## BT_2160 Putative regulatory protein, Bacteroides thetaiotaomicron

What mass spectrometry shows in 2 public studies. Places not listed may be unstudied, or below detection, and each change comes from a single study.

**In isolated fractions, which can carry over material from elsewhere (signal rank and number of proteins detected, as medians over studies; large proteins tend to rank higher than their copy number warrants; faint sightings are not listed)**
• cultured cells, membranes — #720 of 3200 (1 study)

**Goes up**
• whole cells of Bacteroides thetaiotaomicron VPI-5482; rokA (glucokinase) deletion vs wild type: 1.7× (n=5)
• whole cells of Bacteroides thetaiotaomicron VPI-5482; rokA deletion in ppGpp0 background vs ppGpp0 alone: 1.9× (n=6)